## Proteome response of cultured human colon cancer epithelial cells to the compound PCM554

Human colon cancer epithelial cells in culture were treated with PCM554 or left untreated, and whole-cell proteins were compared by label-free mass spectrometry. PCM554 comes from a library of drug-like compounds that was screened by metabolomics for inhibitors or inducers of metabolic pathways, including glutathione metabolism.

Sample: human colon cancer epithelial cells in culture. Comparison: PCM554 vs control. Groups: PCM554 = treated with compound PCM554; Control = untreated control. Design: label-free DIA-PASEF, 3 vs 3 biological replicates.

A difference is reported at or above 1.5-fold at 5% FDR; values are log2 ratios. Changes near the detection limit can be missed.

Of 6107 proteins tested, 29 were higher and 35 lower in “PCM554” than in “Control”.

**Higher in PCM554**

| Gene name | Accession | Log2 fold change |
| --- | --- | --- |
| HMOX1 | P09601 | +2.4 |
| CYP4F11 | Q9HBI6 | +1.7 |
| GCLC | P48506 | +1.6 |
| FTL | P02792 | +1.6 |
| SRXN1 | Q9BYN0 | +1.6 |
| GPAT3 | Q53EU6 | +1.5 |
| TRIM16 | O95361 | +1.3 |
| NQO1 | P15559 | +1.3 |
| GCLM | P48507 | +1.3 |
| UGDH | O60701 | +1.0 |
| RPUSD4 | Q96CM3 | +1.0 |
| GPC1 | P35052 | +1.0 |
| SQSTM1 | Q13501 | +0.8 |
| ALDH3A2 | P51648 | +0.8 |
| TXNRD1 | Q16881 | +0.7 |
| HM13 | Q8TCT9 | +0.7 |
| ME1 | P48163 | +0.7 |
| G6PD | P11413 | +0.7 |
| ASPH | Q12797 | +0.7 |
| PIR | O00625 | +0.7 |
| ALAS1 | P13196 | +0.7 |
| MGST1 | P10620 | +0.7 |
| MAP2 | P11137 | +0.7 |
| GSR | P00390 | +0.7 |
| EPHX1 | P07099 | +0.7 |
| WDR43 | Q15061 | +0.6 |
| DNAJB4 | Q9UDY4 | +0.6 |
| PC | P11498 | +0.6 |
| SLC1A5 | Q15758 | +0.6 |

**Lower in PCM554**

| Gene | Accession | Log2 fold change |
| --- | --- | --- |
| HMGN3 | Q15651 | -2.6 |
| KIAA0586 | Q9BVV6 | -2.1 |
| COA7 | Q96BR5 | -1.1 |
| CHCHD2 | Q9Y6H1 | -1.0 |
| CRIP2 | P52943 | -1.0 |
| PROS1 | P07225 | -0.9 |
| MRPS18C | Q9Y3D5 | -0.9 |
| COX5B | P10606 | -0.9 |
| GPX1 | P07203 | -0.9 |
| PABIR2 | Q7Z309 | -0.9 |
| GABARAP | O95166 | -0.9 |
| HMGA2 | P52926 | -0.8 |
| STMN1 | P16949 | -0.8 |
| ALDH1A3 | P47895 | -0.8 |
| TMSB4X | P62328 | -0.8 |
| ENDOG | Q14249 | -0.8 |
| EIF4EBP2 | Q13542 | -0.8 |
| LSM6 | P62312 | -0.8 |
| MTPN | P58546 | -0.8 |
| GPX4 | P36969 | -0.8 |
| PHF5A | Q7RTV0 | -0.7 |
| SELENOM | Q8WWX9 | -0.7 |
| PDCD4 | Q53EL6 | -0.7 |
| PPIA | P62937 | -0.7 |
| H1-10 | Q92522 | -0.7 |
| GNAI1 | P63096 | -0.7 |
| CRABP2 | P29373 | -0.7 |
| COX6B1 | P14854 | -0.7 |
| AKAP12 | Q02952 | -0.7 |
| CRIPT | Q9P021 | -0.6 |
| NCOA7 | Q8NI08 | -0.6 |
| GATC | O43716 | -0.6 |
| APRT | P07741 | -0.6 |
| STK39 | Q9UEW8 | -0.6 |
| PHPT1 | Q9NRX4 | -0.6 |

Many of the proteins that rise are classic targets of the NRF2 antioxidant-response transcription factor: heme oxygenase 1, both glutamate–cysteine ligase subunits (the first step of glutathione synthesis), NQO1, sulfiredoxin, thioredoxin reductase 1, glutathione reductase, ferritin light chain, SQSTM1, and the NADPH-supplying enzymes G6PD and malic enzyme 1. Among the proteins that fall are the selenoproteins GPX1, GPX4 and SELENOM, and the cytochrome c oxidase subunits COX5B and COX6B1. NRF2 activation is a common response to electrophilic or oxidant compounds, so this pattern does not by itself identify the compound's direct target.